Title: Oryza sativa Os01g0102600 (Os01g0102600 protein)

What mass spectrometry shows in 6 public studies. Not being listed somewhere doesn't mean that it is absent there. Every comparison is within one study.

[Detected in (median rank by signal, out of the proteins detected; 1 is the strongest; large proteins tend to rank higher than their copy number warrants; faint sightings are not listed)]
* leaf	rank 2100 of 7700 (4 studies, 1300 to 3300)
* seedling	rank 1800 of 4200 (1 study)
* shoot	rank 2300 of 4300 (1 study)
* shoot (Oryza sativa with Rhizoctonia solani)	rank 2400 of 4300 (1 study)